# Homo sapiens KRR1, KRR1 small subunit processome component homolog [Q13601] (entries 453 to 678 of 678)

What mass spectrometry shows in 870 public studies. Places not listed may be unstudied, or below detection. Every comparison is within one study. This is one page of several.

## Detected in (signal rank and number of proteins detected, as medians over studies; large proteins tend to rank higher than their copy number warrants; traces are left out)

• KBM-7 cells | rank 3700 of 7500 (1 study)
• transplanted colon organoids | rank 2900 of 4700 (1 study)
• iPSC-derived astrocytes | rank 3500 of 6800 (4 studies, 2800 to 4800)
• iPSC-derived cardiomyocytes | rank 3400 of 6400 (4 studies, 2100 to 3800)
• oral squamous cell carcinoma | rank 2900 of 4600 (1 study)
• VCaP cells | rank 3400 of 6300 (2 studies, 3200 to 3700)
• bladder cancer cell lines | rank 3100 of 4900 (1 study)
• stem cell-derived islets | rank 3000 of 4700 (1 study)
• AC16 cells (Homo sapiens with Severe acute respiratory syndrome coronavirus 2) | rank 2900 of 4400 (1 study)
• microglia | rank 3700 of 7200 (1 study)
• midbrain organoids | rank 3500 of 6300 (1 study)
• colorectal tumor | rank 4000 of 8000 (2 studies, 3800 to 4200)
• jejunal enteroids | rank 3600 of 6700 (1 study)
• OPM-2 cells | rank 4000 of 8100 (1 study)
• dental pulp stem cells | rank 3000 of 4400 (1 study)
• LGG275 astrocytoma cells | rank 3400 of 5300 (1 study)
• pleura | rank 3400 of 5500 (1 study)
• GSC456 glioblastoma stem cells | rank 3900 of 7000 (1 study)
• SCaBER cells | rank 3400 of 5400 (1 study)
• DKFZ-BT66 cells | rank 3600 of 5700 (1 study)
• skin | rank 3300 of 5000 (2 studies, 3300 to 3400)
• Ewing sarcoma cells | rank 4100 of 7300 (1 study)
• melanoma | rank 4100 of 7400 (2 studies, 3900 to 4400)
• NCI-H292 cells | rank 3700 of 6000 (1 study)
• valve interstitial cells | rank 4200 of 7600 (1 study)
• iPSC-derived retinal pigment epithelium | rank 4300 of 7600 (1 study)
• synovial membrane | rank 4100 of 7000 (1 study)
• telencephalic organoids | rank 3800 of 5900 (1 study)
• hepatocytes | rank 3600 of 5200 (1 study)
• pelvis bone marrow | rank 3700 of 5500 (1 study)
• Caco-2 cells | rank 3600 of 5200 (3 studies, 1400 to 3700)
• liver spheroids | rank 3900 of 5900 (1 study)
• double-positive cells | rank 3900 of 5800 (1 study)
• enteroids | rank 4100 of 6300 (1 study)
• patient-derived tumoroids | rank 4200 of 6600 (1 study)
• neurons | rank 3900 of 5800 (1 study)
• germinal vesicle oocytes | rank 4000 of 6000 (1 study)
• adrenal gland | rank 4400 of 6900 (2 studies, 4200 to 4700)
• pancreatic islets | rank 4500 of 6900 (1 study)
• iPSC-derived dopaminergic neurons | rank 5200 of 8800 (1 study)
• prostate cancer organoids | rank 4900 of 7100 (1 study)
• mammary xenograft tumor (Homo sapiens with Mus musculus) | rank 5500 of 8100 (1 study)
• head and neck squamous cell carcinoma tumor | rank 6000 of 9200 (1 study)

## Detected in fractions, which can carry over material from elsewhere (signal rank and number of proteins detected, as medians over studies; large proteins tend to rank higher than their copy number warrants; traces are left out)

• HCT116 cells, nucleoli | rank 16 of 970 (1 study)
• HEK293 cells, chromatin | rank 210 of 4500 (1 study)
• RPE1 cells, chromatin | rank 270 of 4600 (1 study)
• H1299 cells, nuclear inclusions | rank 350 of 3300 (1 study)
• MDA-MB-231 cells, nucleus | rank 430 of 4600 (1 study)
• HEK293 cells, Sarkosyl-soluble fraction | rank 370 of 3300 (1 study)
• HEK293 cells, polysome fractions 11-20 | rank 330 of 2300 (1 study)
• NCI-H358 tumoroids, extracellular matrix extract | rank 350 of 2500 (1 study)
• fibroblasts, nucleus (Homo sapiens with Murine respirovirus) | rank 600 of 6600 (1 study)
• foreskin fibroblasts, nucleus | rank 560 of 4500 (1 study)
• fibroblasts, nucleus | rank 720 of 6600 (1 study)
• naive pluripotent stem cells, chromatin | rank 710 of 5600 (1 study)
• HEK293 cells, polysome fractions 9-10 | rank 580 of 2900 (1 study)
• HEK293T cells, microsomes | rank 890 of 6400 (1 study)
• U2OS cells, nucleus | rank 640 of 3100 (1 study)
• U2OS cells, chromatin | rank 710 of 3600 (2 studies, 250 to 1200)
• iPSC-derived cardiac fibroblast matrix, decellularized extracellular matrix | rank 920 of 5700 (1 study)
• HL-60 cells, nucleus | rank 560 of 1900 (1 study)
• Huh7 cells, nucleus | rank 840 of 4200 (1 study)
• HEK293F cells, nucleus | rank 940 of 5100 (1 study)
• IMR-90 cells, insoluble fraction | rank 1100 of 7300 (1 study)
• KBM-7 cells, chromatin | rank 800 of 3200 (1 study)
• BEAS-2B cells, nucleus | rank 920 of 3600 (1 study)
• HEK293 cells, nucleoplasm | rank 940 of 3400 (1 study)
• engineered vascular tissue, ECM-enriched extract (guanidine) | rank 2000 of 7800 (1 study)

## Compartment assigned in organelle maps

• nucleus | U2OS cells, NCI-H1568 cells, NCI-H1975 cells, NCI-H2009 cells, NCI-H727 cells, Flp-In 293 cells, SGBS preadipocytes, THP-1 cells, iNeurons, CFBE41o- cells
• nucleus, including nucleolus | HCC827 cells, MCF7 cells, NCI-H322 cells, U251 cells

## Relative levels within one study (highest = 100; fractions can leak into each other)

• RKO cells 100, HT-29 cells 61, induced pluripotent stem cells 41
• HEL92.1.7 cells 100, NB4 cells 93, UT-7 cells 86, PLB-985 cells 79, down to MM1 cells 32
• G-361 cells 100, SK-MEL-1 cells 86, A375 cells 77, SH-4 cells 45, down to SK-MEL-3 cells 42
• KYSE-270 cells 100, SU.86.86 cells 67, TT cells 31, COR-L24 cells 30
• HCT116 cells 100, HEK293T cells 62, U2OS cells 44, RPE1 cells 33
• HuH-1 cells 100, HepG2 cells 92, HuH-6 cells 84, PLC/PRF/5 cells 82, down to SNU-387 cells 45
• PANC-1 cells 100, HPAC cells 84, Panc 10.05 cells 82, MIA PaCa-2 cells 81, down to AsPC-1 cells 57
• RKO cells 100, HEK293 cells 38, HepG2 cells 33, K562 cells 31, down to GAMG cells 12
• HuH-1 cells 100, PH5CM-LTb1 cells 94, HepG2 cells 91, Huh-6 cells 84, down to SNU-387 cells 44
• CaOV3 cells 100, OVSAHO cells 95, ES-2 cells 68, A2780 cells 55, down to KURAMOCHI cells 32
• fractions of neural stem cells: nucleus 100, whole 34, cytosol 24
• fractions of HEK293T cells: microsomes 100, REEP5-positive ER membrane vesicles 33, whole 30

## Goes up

• migrasomes purified from human 786-O renal carcinoma cells; ITM2B knockdown vs control: 1.5x (n=3)
• human cultured cells; cysteine vs untreated: 1.5x (n=3)
• laser-microdissected epithelial cells from human fallopian tube lesions and high-grade serous carcinoma; invasive carcinoma vs FOXJ1-negative epithelium: 1.5x (n=6)
• human HCT116 colorectal cancer cells; CSC-enriched spheroids in serum-free 3D culture vs adherent parental cells in serum-containing medium: 2.3x (n=3)
• crude chromatin fraction of human HEK293 cells; heat shock vs control: 1.6x (n=3)
• crude chromatin fraction of human HEK293 cells; heat shock followed by recovery vs control: 1.6x (n=3)
• human HFF-1 foreskin fibroblasts; HCMV infection (72 h) vs mock, in ZAP knockout cells: 1.6x (n=4)
• human HMC3 microglial cells; narciclasine (24 h) vs DMSO: 1.5x (n=3)
• human induced pluripotent stem cells 201B7 vs human dermal fibroblasts HDF1388 in culture; iPSC 201B7 vs parental dermal fibroblasts: 1.7x (n=3)
• human Ff-I01 iPSCs differentiated into hepatocyte-like cells in 2D culture; day 7 of differentiation vs day 0 iPSCs: 1.3x (n=3)
• human Ff-I01 iPSCs differentiated into hepatocyte-like cells in 2D culture; day 9 of differentiation vs day 0 iPSCs: 1.6x (n=3)
• human Ff-I01 iPSCs differentiated into hepatocyte-like cells in 2D culture; day 11 of differentiation vs day 0 iPSCs: 1.6x (n=3)
• human JeKo-1 mantle cell lymphoma cells with CRISPR activation; CTL019 CAR-T cells (3 days) vs no CAR-T cells, non-targeting control: 1.5x (n=3)
• human Jurkat T cells; activation for 18 h vs unstimulated: 1.6x (n=3)
• lung tissue of non-small cell lung cancer patients; lung tumor vs normal tumor-adjacent tissue: 1.6x (n=25)
• human MCF-7 breast cancer cells; FGF2 (24 h) vs control: 1.9x (n=3)
• human MCF-7 breast cancer cells; FGF4 (24 h) vs control: 2.2x (n=3)
• human MIA PaCa-2 pancreatic cancer cells; JPH203 vs untreated: 1.3x (n=3)
• primary human myotubes differentiated in culture from skeletal muscle myoblasts in serum-free medium; IGF1 supplementation vs none, day 3 of differentiation: 6.2x (n=4)
• primary human myotubes differentiated in culture from skeletal muscle myoblasts in serum-free medium; day 10 vs day 1 of differentiation, without IGF1: 6.8x (n=4)
• primary human myotubes differentiated in culture from skeletal muscle myoblasts in serum-free medium; day 10 vs day 1 of differentiation, with IGF1: 4x (n=4)
• laser-microdissected cells from formalin-fixed prostate tissue of a patient with signet ring cell carcinoma; signet ring carcinoma cells vs non-cancerous epithelial cells: 1.9x (n=3)
• human induced pluripotent stem cell-derived retinal pigment epithelium monolayers; 48 h after enzymatic dissociation vs undissociated monolayer: 1.4x (n=3)
• in vitro differentiated human SGBS adipocytes; 10 µM TBBPA vs DMSO (8 days): 1.9x (n=4)
• in vitro differentiated human SGBS adipocytes; 10 µM TBBPS vs DMSO (8 days): 1.6x (n=4)
• in vitro differentiated human SGBS adipocytes; 10 µM TCBPA vs DMSO (8 days): 1.6x (n=4)
• chromatin fraction of human U2OS cells; H2O2 (60 min) vs untreated: 1.5x (n=4)

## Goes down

• human 22Rv1 prostate cancer cells vs human RWPE-1 benign prostate epithelial cells; 22Rv1 prostate cancer cells vs benign RWPE-1 cells, both in MEM: 1.8x (n=3)
• primary B cells isolated from human peripheral blood and cultured; EBV infection (28 days) vs uninfected: 1.3x (n=3)
• brain organoids derived from human induced pluripotent stem cells; prototypic OROV BeAn infection vs mock: 1.7x (n=3)
• chronically stimulated human primary CD8+ T cells expanded in culture; TWS119 (7 µmol/L) vs DMSO: 2.6x (n=3)
• human cerebral organoids derived from stem cells; day 43 vs day 0 of differentiation: 1.6x (n=4)
• human cerebral organoids derived from stem cells; day 70 vs day 0 of differentiation: 1.8x (n=4)
• human cerebral organoids derived from stem cells; day 120 vs day 0 of differentiation: 1.6x (n=4)
• 10-week cortical organoids differentiated from human induced pluripotent stem cells vs human induced pluripotent stem cells (UCLiOO017-A-1 line); cortical organoids (IDMA medium) vs undifferentiated iPSCs: 7.1x (n=3)
• 10-week cortical organoids differentiated from human induced pluripotent stem cells vs human induced pluripotent stem cells (UCLiOO017-A-1 line); cortical organoids (BrainPhys medium) vs undifferentiated iPSCs: 9.4x (n=3)
• cultured human cells; STM METTL3 inhibitor vs DMSO: 1.4x (n=4)
• human neural stem cells differentiated in culture for 14 days vs human neural stem cells in culture; 14 days of differentiation (PBS) vs undifferentiated: 1.9x (n=3)
• human HCCLM3 hepatocellular carcinoma cells; TGFB1 (10 ng/mL, 48 h) vs untreated: 1.5x (n=3)
• urea-soluble insoluble fraction of human HEK293 cells transfected with huntingtin exon 1 constructs; Httex1 72Q vs Httex1 16Q: 2x (n=3)
• urea-soluble insoluble fraction of human HEK293 cells transfected with huntingtin exon 1 constructs; Httex1 72Q-GFP vs GFP alone: 2.1x (n=3)
• human HEK293T cells; chronic heat stress 39 °C for 4 days vs 37 °C, Hsp90α knockout: 1.6x (n=3)
• CD34-positive hematopoietic stem cells from mobilized peripheral blood of healthy donors, expanded in vitro; 14 days on 2D polystyrene vs day 0: 1.5x (n=4)
• human imBMEP-A immortalized bone marrow erythroid progenitor cells; day 7 vs day 0 of differentiation: 2.2x (n=8)
• H9 human embryonic stem cells differentiating into induced neurons by NGN2 induction; day 2 vs day 0 of neuronal differentiation: 1.4x (n=2)
• H9 human embryonic stem cells differentiating into induced neurons by NGN2 induction; day 4 vs day 0 of neuronal differentiation: 1.5x (n=2)
• H9 human embryonic stem cells differentiating into induced neurons by NGN2 induction; day 6 vs day 0 of neuronal differentiation: 1.7x (n=2)
• H9 human embryonic stem cells differentiating into induced neurons by NGN2 induction; day 8 vs day 0 of neuronal differentiation: 2.2x (n=2); this study has 2 more such comparisons
• human iPSC-derived cells carrying doxycycline-inducible NGN2, cultured feeder-free; day 7 of neuronal induction vs undifferentiated iPSCs: 1.9x (n=3)
• human iPSC-derived cells carrying doxycycline-inducible NGN2, cultured feeder-free; day 14 of neuronal induction vs undifferentiated iPSCs: 1.7x (n=3)
• human iPSC-derived cardiomyocytes; day 60 vs day 5 of maturation, wild type: 7.7x (n=3)
• human iPSC-derived cardiomyocytes; day 60 vs day 5 of maturation, cTnC D65A mutant: 3.3x (n=3)
• human iPSC-derived endothelial cells vs human induced pluripotent stem cells; iPSC-derived endothelial cells (day 21) vs undifferentiated iPSCs: 2.3x (n=3)
• human induced pluripotent stem cells differentiated into keratinocytes in culture; day 17 of differentiation vs day 0: 1.5x (n=5)
• human KOLF2.1J iPSCs differentiated into neurons in culture; day 28 of neuronal differentiation vs undifferentiated iPSCs: 2.5x (n=5)
• human LNCaP cells grown in charcoal-stripped serum medium; 10 nM R1881 vs ethanol vehicle: 1.5x (n=3)
• human LUHMES cells differentiated towards neurons in culture; day 15 of differentiation vs day 0, wild type: 2.6x (n=3)
• human MCF10A cells; TGF-β1 (10 days) vs untreated: 1.4x (n=2)
• human MDA-MB-231 triple-negative breast cancer cells; cisplatin-resistant vs cisplatin-sensitive: 1.5x (n=3)
• human MDA-MB-231 breast cancer cells; palbociclib (7 days) vs DMSO, in serum-containing medium: 2x (n=2)
• human MDA-MB-231 breast cancer cells; palbociclib (7 days) vs DMSO, serum-free medium for the last 24 h: 1.8x (n=3)
• human PANC-1 pancreatic cancer cells; RMC-7977 (168 h) vs DMSO: 1.8x (n=3)
• human PaTu-8902 pancreatic cancer cells; 5 uM brequinar (24 h) vs DMSO: 1.5x (n=3)
• human PaTu-8902 pancreatic cancer cells; 500 nM brequinar (7 days) vs DMSO: 1.4x (n=3)
• human PaTu-8902 pancreatic cancer cells; 5 uM brequinar (7 days) vs DMSO: 1.5x (n=3)
• single human PC3 prostate cancer cells; cisplatin-induced drug-resistant cells vs parental: 1.6x (n=72)
• human RD embryonal rhabdomyosarcoma cells; STAU1 knockdown vs control: 1.9x (n=3)
• human ReNcell neural stem cells differentiated into neurons; day 3 vs day 0 of neuronal induction, 2D culture: 1.4x (n=2)
• human ReNcell neural stem cells differentiated into neurons; day 8 vs day 0 of neuronal induction, 2D culture: 2.1x (n=2)
• human ReNcell neural stem cells differentiated into neurons; day 18 vs day 0 of neuronal induction, 2D culture: 1.9x (n=2)
• human ReNcell neural stem cells differentiated into neurons; day 3 vs day 0 of neuronal induction, 3D culture: 1.5x (n=2); this study has 2 more such comparisons
• human RPE1 cells arrested in G1 with palbociclib; palbociclib 6 days vs 2 days: 1.3x (n=3)
• human RPE1 cells arrested in G1 with palbociclib; palbociclib alone (enlarged) vs palbociclib plus Torin1 for 6 days: 1.5x (n=3)
• DNA-cross-linked proteins purified (PxP) from human RPE1 cells; 6 h recovery vs no recovery after 1.75 mM formaldehyde, wild type: 4.4x (n=3)
• human SH-SY5Y neuroblastoma cells; differentiated vs undifferentiated, wild type: 1.5x (n=3)
• human SW620 colorectal cancer cells; oxaliplatin vs untreated, both with scramble siRNA: 18x (n=3)
• human SW620 colorectal cancer cells; oxaliplatin vs untreated, both with OGT knockdown: 3.6x (n=3)
• human WI-38 fibroblast cells; aging vs control: 2x

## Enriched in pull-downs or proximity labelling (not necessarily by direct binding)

• anti-HA pull-downs from human A375 melanoma cells; HA-EDEM2 pull-down vs empty vector pull-down: 13x (n=3)
• nuclear extract pull-downs from human diffuse midline glioma cells; CBX2 pull-down vs parental control: quantified only in CBX2 wild-type (n=3)
• streptavidin BioID pull-downs from human HEK293 T-REx Flp-In cells; BirA*-ALKBH5 pull-down vs BirA* alone: quantified only in ALKBH5 bait (n=3)
• BioID proximity-labeling pull-downs from human Flp-In T-REx 293 cells; BirA-ADAR1 p110 vs BirA-GFP, both poly(I:C) treated: quantified only in p110 poly(I:C) (n=3)
• anti-DDX5 immunoprecipitates from human HCT116 cells; DDX5 IP vs IgG IP, mock-infected: quantified only in Mock DDX5 (n=2)
• anti-DDX5 immunoprecipitates from human HCT116 cells; DDX5 IP vs IgG IP, SINV-infected: quantified only in SINV DDX5 (n=3)
• anti-GFP pull-downs from human HCT116 cells; UTP4-GFP pull-down vs control: 3.2x (n=3)
• anti-GFP pull-downs from human HCT116 cells; GFP-Arx1 pull-down vs untagged control: 5.2x (n=3)
• anti-GFP pull-downs from human HCT116 cells; RPS3A-GFP pull-down vs untagged control: 3.8x (n=3)
• streptavidin pull-downs from human HCT116 cells; RPN11-tag pull-down vs untagged wild-type control, both crosslinked: quantified only in RPN11 bait (n=2)
• biotinylated RNA oligonucleotide pull-downs from nuclear extract of human HEK293 cells; PTBP1 decoy oligonucleotide pull-down vs scrambled oligonucleotide pull-down: 9.5x (n=3)
• anti-MafB immunoprecipitates from human HEK-293 cells; MafB-transfected anti-MafB pull-down vs control pull-down: quantified only in MafB (n=3)
• StrepTactin pull-downs from human HEK293 Flp-In T-REx cells; wild-type FUBI-eS30-StHA pull-down vs HASt-GFP pull-down: quantified only in FUBI-eS30 WT (n=3)
• StrepTactin pull-downs from human HEK293 Flp-In T-REx cells; G73,74A FUBI-eS30-StHA pull-down vs HASt-GFP pull-down: quantified only in G73,74A mutant (n=3)
• StrepTactin pull-downs from human HEK293 Flp-In T-REx cells; G74V FUBI-eS30-StHA pull-down vs HASt-GFP pull-down: quantified only in G74V mutant (n=3)
• streptavidin pull-downs of miniTurbo proximity labelling in human Flp-In T-REx 293 cells; LYN-miniTurbo pull-down vs GFP-miniTurbo, both DMSO: 3.2x (n=3)
• streptavidin pull-downs of biotinylated proteins from human HEK293 Flp-In cells expressing TurboID-RNF10 vs streptavidin pull-downs of biotinylated proteins from human HEK293 Flp-In cells expressing TurboID-eGFP; TurboID-RNF10 (24 h) pull-down vs TurboID-eGFP (6 h induction) pull-down: 2.1x (n=3)
• anti-GFP co-IPs from human HEK293T cells expressing eGFP-tagged proteins; wild-type eGFP-FUS co-IP vs FLAG-eGFP control co-IP: 27x (n=3)
• anti-GFP co-IPs from human HEK293T cells expressing eGFP-tagged proteins; P525L eGFP-FUS co-IP vs FLAG-eGFP control co-IP: 51x (n=3)
• anti-FLAG pull-downs from human HEK293T cells; RPS18-9xFLAG pull-down vs parental HEK293T pull-down: 14x (n=4)
• anti-FLAG pull-downs from human HEK293T cells; Flag-YTHDC1 pull-down vs empty vector pull-down: 6.3x (n=3)
• anti-HA pull-downs from human Huh7.5 hepatoma cells; HA-tagged IGF2BP2 pull-down vs empty-vector control pull-down, Zika virus-infected: quantified only in IGF2BP2 ZIKV (n=5)
• immunoprecipitates from human JJN3 myeloma cells; anti-DCAF1 pull-down vs IgG pull-down, VPR08 (150)-treated cells: quantified only in DCAF1 VPR08 150 (n=3)
• RNA-binding protein pull-downs from human Jurkat T cells co-incubated with EVs from RBE cells; EV RNA-tagged pull-down vs control, 3 h co-incubation: 5.6x (n=3)
• RNA-binding protein pull-downs from human Jurkat T cells co-incubated with EVs from RBE cells; EV RNA-tagged pull-down vs control, 5 h co-incubation: 7.1x (n=3)
• ChIP pull-downs of crosslinked chromatin from human Jurkat cells; MYB ChIP vs IgG ChIP, both dTAG-treated: 2.9x (n=4)
• streptavidin pull-downs of miniTurbo proximity labelling in human KBM7 cells; BLK-miniTurbo pull-down vs GFP-miniTurbo, both DMSO: 2.1x (n=3)
• anti-FLAG pull-downs from human MDA-MB-231 cells; SpCas9-Flag pull-down vs empty-vector control pull-down: 3.8x (n=3)
• human Group 3 medulloblastoma cells; NDP52 IP vs control IP, both irradiated: 3.1x (n=3)
• anti-IgG, anti-CXXC1 and anti-SETD1 immunoprecipitations from human multiple myeloma cells; CXXC1 pull-down vs IgG control: quantified only in CXXC1 IP (n=4)
• anti-EVI1 immunoprecipitates from nuclear lysates of human MUTZ3 cells vs IgG control immunoprecipitates from nuclear lysates of human MUTZ3 cells; EVI1 IP vs IgG IP, in 4x PLASS control cells: quantified only in EVI1 IP PLASS (n=3)
• anti-EVI1 immunoprecipitates from nuclear lysates of human MUTZ3 cells vs IgG control immunoprecipitates from nuclear lysates of human MUTZ3 cells; EVI1 IP vs IgG IP, in 4x PLDLS cells: quantified only in EVI1 IP PLDLS (n=3)
• anti-GFP nanobody pull-downs from nuclear extracts of human U2OS cells; YFP-PML pull-down vs wild-type control pull-down, both untreated: 2.1x (n=4)

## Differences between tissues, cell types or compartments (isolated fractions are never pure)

• Homo sapiens culture medium; CAF secretome vs colorectal cancer cell secretome: 1.5x lower (n=9)
• Homo sapiens; cancer-associated fibroblasts vs cancer cell lines: 1.9x lower (n=3)
• Homo sapiens CD4+ T cells; nucleus vs cytosol, resting cells: 7.1x higher (n=3)
• Homo sapiens cultured cells; nucleus vs cytoplasm in mock-infected cells: 78x higher (n=4)
• Homo sapiens; cultured fibroblasts vs cultured keratinocytes: 2.3x lower (n=5)
• Homo sapiens; fibroblasts vs iPSCs: 1.6x lower (n=3)
• Homo sapiens foreskin fibroblasts; nuclear vs cytoplasmic fraction, mock-infected: 16x higher (n=3)
• Homo sapiens; HCT116 vs HCT15 cells, both with BSA vehicle: 2.2x higher (n=6)
• Homo sapiens HEK293F cells; nuclear fraction vs cytoplasmic fraction: 12x higher (n=4)
• human HEK293T cells expressing cleavable epitope-tagged REEP5; microsomes vs cell lysate: 3.1x higher (n=3)
• human HEK293T cells expressing cleavable epitope-tagged SEC61b; microsomes vs cell lysate: 2.1x higher (n=3)
• Homo sapiens; HepG2 cells vs PH5CH hepatocytes: 1.5x higher (n=3)
• Homo sapiens; HT-29 cells vs iPSCs: 1.4x higher (n=3)
• Homo sapiens; HUVECs vs iPSCs: 2.1x lower (n=3)
• Homo sapiens; KURAMOCHI vs OVSAHO cells: 3x lower (n=6)
• Homo sapiens; KURAMOCHI vs CAOV3 cells: 3x lower (n=6)
• human neural stem cells; nucleus vs whole cell input: 2.8x higher (n=4)
• human neural stem cells; nucleus vs cytosol: 4.2x higher (n=4)
• Homo sapiens; hSYN1::dTomato+ neurons vs SOX2::EGFP+ progenitors at day 60: 1.3x lower (n=3)
• Homo sapiens; RKO cells vs iPSCs: 2.3x higher (n=3)

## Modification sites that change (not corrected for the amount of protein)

• K312 acetylation (Q13601): human JJN3 multiple myeloma cells; KANSL2 knockout vs wild type: 1.4x higher (n=4)
• K73 acetylation (Q13601): human HAP1 cells; HDAC3 knockout with catalytically inactive HDAC3 vs wild type: 1.4x higher (n=3)
• S3 phosphorylation (Q13601): human 59M ovarian cancer cells; CT45 siRNA vs control siRNA, carboplatin: 1.9x lower (n=4)
• S3 phosphorylation (Q13601): human foreskin fibroblast HFF-1 cells; monkeypox virus infection (24 h) vs mock: 2.5x higher (n=5)
• S3 phosphorylation (Q13601): human Jurkat T cells; activation for 18 h vs unstimulated: 1.5x higher (n=3)
• S3 phosphorylation (Q13601): human MIA PaCa-2 pancreatic cancer cells; MRTX1257 (24 h) vs DMSO: 1.3x lower (n=4)
• S3 phosphorylation (Q13601): human PANC-1 pancreatic carcinoma cells; vvDD-IL2 vaccinia virus infection vs mock: 1.3x higher (n=4)
• S3 phosphorylation (Q13601): human retinal pigment epithelial cells; okadaic acid vs untreated: 1.4x lower (n=3)
• S3 phosphorylation (Q13601): human RPE1 epithelial cells; DYRK1B-SFB overexpression (doxycycline, 36 h) vs DYRK1B control line: 1.9x higher (n=2)
• S5 phosphorylation (Q13601): human A549 cells; HBSS starvation (1 h) vs fed DMEM: 2.3x lower (n=6)
• S5 phosphorylation (Q13601): human OVCAR5 ovarian cancer cells; cisplatin for 24 h vs untreated, V5-CT45 cells: 3.4x higher (n=4)
• S5 phosphorylation (Q13601): human PANC-1 pancreatic carcinoma cells; vvDD-IL2 vaccinia virus infection vs mock: 1.4x higher (n=4)
• S59 phosphorylation (Q13601): human pancreatic ductal adenocarcinoma cells; copanlisib (24 h) vs vehicle control (24 h): 1.7x higher (n=3)